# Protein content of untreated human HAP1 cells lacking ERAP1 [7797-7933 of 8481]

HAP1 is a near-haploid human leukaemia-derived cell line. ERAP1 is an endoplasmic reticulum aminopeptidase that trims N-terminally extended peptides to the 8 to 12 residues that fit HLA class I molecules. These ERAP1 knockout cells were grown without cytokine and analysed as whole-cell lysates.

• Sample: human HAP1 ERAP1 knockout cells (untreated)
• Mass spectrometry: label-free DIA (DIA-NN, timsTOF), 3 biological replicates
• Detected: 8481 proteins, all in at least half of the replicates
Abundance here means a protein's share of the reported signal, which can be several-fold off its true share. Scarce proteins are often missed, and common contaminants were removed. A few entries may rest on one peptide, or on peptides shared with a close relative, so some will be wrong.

• Major facilitator superfamily domain-containing protein 8 (MFSD8) — 8.5 ppm, found in 2 of 3
• Nuclear factor of activated T-cells, cytoplasmic 4 (NFATC4) — 8.5 ppm
• COUP transcription factor 2 (NR2F2) — 8.5 ppm
• Glyceraldehyde-3-phosphate dehydrogenase, testis-specific (GAPDHS) — 8.5 ppm, found in 2 of 3
• Guanine nucleotide-binding protein subunit beta-5 (GNB5) — 8.5 ppm
• Forkhead box protein O1 (FOXO1) — 8.5 ppm
• SH3 domain-binding protein 5-like (SH3BP5L) — 8.5 ppm
• MAP/microtubule affinity-regulating kinase 4 (MARK4) — 8.5 ppm
• Protein YIPF1 (YIPF1) — 8.4 ppm
• Thiosulfate sulfurtransferase/rhodanese-like domain-containing protein 2 (TSTD2) — 8.4 ppm
• Insulin-like growth factor-binding protein 3 receptor (TMEM219) — 8.4 ppm
• Protein-lysine 6-oxidase (LOX) — 8.4 ppm
• F-box/WD repeat-containing protein 2 (FBXW2) — 8.4 ppm
• Ras association domain-containing protein 5 (RASSF5) — 8.4 ppm
• Dystrophia myotonica WD repeat-containing protein (DMWD) — 8.4 ppm
• Mitogen-activated protein kinase kinase kinase 21 (MAP3K21) — 8.4 ppm
• Centriolin (CNTRL) — 8.4 ppm
• Ligand-dependent nuclear receptor-interacting factor 1 (LRIF1) — 8.4 ppm
• Transcription regulator protein BACH1 (BACH1) — 8.4 ppm
• Regulating synaptic membrane exocytosis protein 4 (RIMS4) — 8.4 ppm
• Actin-binding LIM protein 1 (ABLIM1) — 8.3 ppm
• Rhotekin-2 (RTKN2) — 8.3 ppm
• Polyprenal reductase (SRD5A3) — 8.3 ppm
• Testis-specific Y-encoded-like protein 4 (TSPYL4) — 8.3 ppm
• Tafazzin (TAFAZZIN) — 8.3 ppm
• cGMP-specific 3',5'-cyclic phosphodiesterase (PDE5A) — 8.3 ppm
• Cbp/p300-interacting transactivator 1 (CITED1) — 8.3 ppm
• Prickle planar cell polarity protein 3 (PRICKLE3) — 8.3 ppm
• Tubulin delta chain (TUBD1) — 8.3 ppm
• Leukemia inhibitory factor receptor (LIFR) — 8.2 ppm
• Protein phosphatase 1 regulatory subunit 15B (PPP1R15B) — 8.2 ppm
• GPI alpha-1,4-mannosyltransferase I, catalytic subunit (PIGM) — 8.2 ppm
• Zinc finger protein 277 (ZNF277) — 8.2 ppm
• Rho GTPase-activating protein 31 (ARHGAP31) — 8.2 ppm
• ADP-ribosyl cyclase/cyclic ADP-ribose hydrolase 2 (BST1) — 8.2 ppm
• Ephrin-A3 (EFNA3) — 8.2 ppm
• Protocadherin-9 (PCDH9) — 8.2 ppm
• Zinc finger protein 121 (ZNF121) — 8.2 ppm
• Protein phosphatase PTC7 homolog (PPTC7) — 8.2 ppm, found in 2 of 3
• Protein HEXIM2 (HEXIM2) — 8.2 ppm
• Adenylate cyclase type 7 (ADCY7) — 8.2 ppm
• Y-box-binding protein 2 (YBX2) — 8.2 ppm
• Oligophrenin-1 (OPHN1) — 8.2 ppm
• Ferry endosomal RAB5 effector complex subunit 3 (FERRY3) — 8.2 ppm
• Probable splicing factor YJU2B (YJU2B) — 8.1 ppm
• Ubiquitin thioesterase OTUB2 (OTUB2) — 8.1 ppm
• Tripartite motif-containing protein 54 (TRIM54) — 8.1 ppm
• Pseudouridylate synthase RPUSD4, mitochondrial (RPUSD4) — 8.1 ppm
• Butyrophilin subfamily 3 member A3 (BTN3A3) — 8.1 ppm, found in 2 of 3
• Methyl-CpG-binding domain protein 4 (MBD4) — 8.1 ppm
• Apoptosis regulatory protein Siva (SIVA1) — 8.1 ppm
• N-acetylglucosamine-1-phosphodiester alpha-N-acetylglucosaminidase (NAGPA) — 8.1 ppm
• E3 ubiquitin-protein ligase SMURF2 (SMURF2) — 8.1 ppm, found in 2 of 3
• TBC1 domain family member 30 (TBC1D30) — 8.1 ppm
• 1-phosphatidylinositol 4,5-bisphosphate phosphodiesterase beta-1 (PLCB1) — 8.1 ppm
• F-box/LRR-repeat protein 3 (FBXL3) — 8.1 ppm
• Nucleus accumbens-associated protein 2 (NACC2) — 8.1 ppm
• Transcription initiation factor TFIID subunit 10 (TAF10) — 8.1 ppm
• COMM domain-containing protein 7 (COMMD7) — 8.1 ppm
• Alpha/beta hydrolase domain-containing protein 17C (ABHD17C) — 8 ppm
• Transmembrane protein 51 (TMEM51) — 8 ppm, found in 2 of 3
• Neuromedin-U (NMU) — 8 ppm
• Sterol regulatory element-binding protein 1 (SREBF1) — 8 ppm
• Delta-sarcoglycan (SGCD) — 8 ppm
• Zinc finger protein 691 (ZNF691) — 8 ppm
• ADP-ribosylhydrolase ARH1 (ADPRH) — 8 ppm
• Zinc finger protein 827 (ZNF827) — 8 ppm
• E3 ubiquitin-protein ligase COP1 (COP1) — 7.9 ppm
• Protein CBFA2T1 (RUNX1T1) — 7.9 ppm, found in 2 of 3
• Coiled-coil domain-containing protein 91 (CCDC91) — 7.9 ppm
• AP-4 complex accessory subunit Tepsin (TEPSIN) — 7.9 ppm
• E3 ubiquitin-protein ligase RNF6 (RNF6) — 7.9 ppm
• Calmin (CLMN) — 7.9 ppm
• Adiponectin receptor protein 1 (ADIPOR1) — 7.9 ppm
• Max-like protein X (MLX) — 7.9 ppm
• Zinc finger protein 587 (ZNF587) — 7.9 ppm
• Adenylate kinase 7 (AK7) — 7.9 ppm
• Lysine-specific demethylase 4C (KDM4C) — 7.9 ppm
• Protein FAM210A (FAM210A) — 7.9 ppm
• Frizzled-6 (FZD6) — 7.9 ppm
• E3 ubiquitin-protein ligase RNF8 (RNF8) — 7.9 ppm
• Ubiquitin carboxyl-terminal hydrolase 54 (USP54) — 7.9 ppm, found in 2 of 3
• Pecanex-like protein 3 (PCNX3) — 7.8 ppm
• cAMP-dependent protein kinase inhibitor gamma (PKIG) — 7.8 ppm
• Fibrosin-1-like protein (FBRSL1) — 7.8 ppm
• STEAP1 protein (STEAP1) — 7.8 ppm
• BTB/POZ domain-containing protein 9 (BTBD9) — 7.8 ppm
• Transmembrane protein 39B (TMEM39B) — 7.8 ppm
• Syntaxin-2 (STX2) — 7.8 ppm
• Growth arrest-specific protein 6 (GAS6) — 7.8 ppm
• Differentially expressed in FDCP 8 homolog (DEF8) — 7.8 ppm
• Metallothionein-1X (MT1X) — 7.8 ppm
• TBC1 domain family member 20 (TBC1D20) — 7.8 ppm
• Protein FAM171A1 (FAM171A1) — 7.8 ppm
• Protein tyrosine phosphatase domain-containing protein 1 (PTPDC1) — 7.8 ppm
• TGF-beta-activated kinase 1 and MAP3K7-binding protein 3 (TAB3) — 7.8 ppm
• Transcription factor Sp4 (SP4) — 7.7 ppm
• Serine/threonine-protein kinase MRCK gamma (CDC42BPG) — 7.7 ppm
• HUWE1-associated protein modifying stress responses 1 (HAPSTR1) — 7.7 ppm
• ADP-ribosylation factor-like protein 4C (ARL4C) — 7.7 ppm
• GDNF-inducible zinc finger protein 1 (GZF1) — 7.7 ppm
• Adenosylhomocysteinase 3 (AHCYL2) — 7.7 ppm
• Zinc finger and BTB domain-containing protein 39 (ZBTB39) — 7.7 ppm
• Spermatogenesis-associated protein 13 (SPATA13) — 7.7 ppm
• Serine/threonine-protein kinase PAK 3 (PAK3) — 7.7 ppm
• Calcium-responsive transactivator (SS18L1) — 7.7 ppm
• Peroxisome biogenesis factor 2 (PEX2) — 7.7 ppm
• Ubiquitin carboxyl-terminal hydrolase MINDY-1 (MINDY1) — 7.7 ppm
• Probable RNA-binding protein 18 (RBM18) — 7.7 ppm
• Mesoderm induction early response protein 3 (MIER3) — 7.7 ppm
• Trafficking kinesin-binding protein 2 (TRAK2) — 7.7 ppm
• Mitochondrial ribosome-associated GTPase 2 (MTG2) — 7.7 ppm
• Double-stranded RNA-specific editase 1 (ADARB1) — 7.7 ppm
• Homeobox protein aristaless-like 4 (ALX4) — 7.6 ppm
• Protein cordon-bleu (COBL) — 7.6 ppm
• Krueppel-like factor 16 (KLF16) — 7.6 ppm
• Glycosylated lysosomal membrane protein (GLMP) — 7.6 ppm
• snRNA-activating protein complex subunit 4 (SNAPC4) — 7.6 ppm
• Zinc finger protein 770 (ZNF770) — 7.6 ppm
• ATPase SWSAP1 (SWSAP1) — 7.6 ppm
• Serine/threonine-protein kinase Nek2 (NEK2) — 7.6 ppm
• Run domain Beclin-1-interacting and cysteine-rich domain-containing protein (RUBCN) — 7.6 ppm
• E3 ubiquitin-protein ligase RNF167 (RNF167) — 7.6 ppm
• GATOR1 complex protein DEPDC5 (DEPDC5) — 7.6 ppm
• Protein phosphatase EYA4 (EYA4) — 7.6 ppm
• Extracellular matrix organizing protein FRAS1 (FRAS1) — 7.5 ppm
• Ataxin-7-like protein 3 (ATXN7L3) — 7.5 ppm
• T-box transcription factor TBX1 (TBX1) — 7.5 ppm
• F-box/LRR-repeat protein 16 (FBXL16) — 7.5 ppm, found in 2 of 3
• Zinc finger and BTB domain-containing protein 3 (ZBTB3) — 7.5 ppm
• Rho-related GTP-binding protein RhoN (RND2) — 7.5 ppm
• UDP-N-acetylglucosamine--dolichyl-phosphate N-acetylglucosaminephosphotransferase (DPAGT1) — 7.5 ppm
• Paraneoplastic antigen-like protein 8A (PNMA8A) — 7.5 ppm
• DNA repair protein RAD51 homolog 2 (RAD51B) — 7.5 ppm, found in 2 of 3
• Wilms tumor protein (WT1) — 7.5 ppm
• 4-hydroxybenzoate polyprenyltransferase, mitochondrial (COQ2) — 7.5 ppm
• Anthrax toxin receptor 2 (ANTXR2) — 7.5 ppm